Title: Chlamydomonas reinhardtii CHLRE_12g534800v5 Glycine cleavage system P protein

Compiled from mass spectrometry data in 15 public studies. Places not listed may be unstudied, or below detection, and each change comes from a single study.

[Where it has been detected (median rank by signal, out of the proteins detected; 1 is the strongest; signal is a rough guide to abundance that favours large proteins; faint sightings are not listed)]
• cultured cells | rank 210 of 2600 (12 studies, middle half 110 to 340)

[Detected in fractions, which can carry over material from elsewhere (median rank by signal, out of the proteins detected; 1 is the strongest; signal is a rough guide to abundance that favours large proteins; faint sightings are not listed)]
• cultured cells, thylakoid membranes | rank 160 of 1300 (1 study)
• cultured cells, thylakoids | rank 350 of 2200 (1 study)
• cultured cells, membranes | rank 410 of 1800 (1 study)

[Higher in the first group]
• Chlamydomonas reinhardtii CC-4349 cells grown photoautotrophically | very low CO2 (24 h) vs high CO2, in wild type | 1.5× (n=6)